**Os05g0302700 (ADP/ATP translocase), Oryza sativa**

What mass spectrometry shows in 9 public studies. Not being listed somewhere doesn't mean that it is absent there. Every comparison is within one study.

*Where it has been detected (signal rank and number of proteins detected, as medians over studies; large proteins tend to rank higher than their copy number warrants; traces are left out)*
  seed; no. 250 of 6000 (1 study)
  shoot; no. 410 of 4300 (1 study)
  shoot (Oryza sativa with Rhizoctonia solani); no. 430 of 4300 (1 study)
  leaf; no. 590 of 7500 (5 studies, 200 to 2100)
  cultured cells; no. 420 of 1900 (1 study)
  seedling; no. 1100 of 4200 (1 study)

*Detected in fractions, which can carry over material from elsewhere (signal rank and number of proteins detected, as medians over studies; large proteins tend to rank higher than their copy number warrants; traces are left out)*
  chloroplasts, membranes; no. 88 of 440 (1 study)
  shoot, extracellular vesicles (Oryza sativa with Rhizoctonia solani); no. 270 of 3300 (1 study)
  shoot, extracellular vesicles; no. 440 of 3900 (1 study)

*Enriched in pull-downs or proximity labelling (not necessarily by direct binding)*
  pull-down from GPX1-overexpressing line vs wild type [pull-downs from native extracts of 2-week-old rice seedlings]: 6.4-fold (n=3)

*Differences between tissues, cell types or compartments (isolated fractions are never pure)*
  seed vs leaf [Oryza sativa]: 1.8-fold higher (n=3)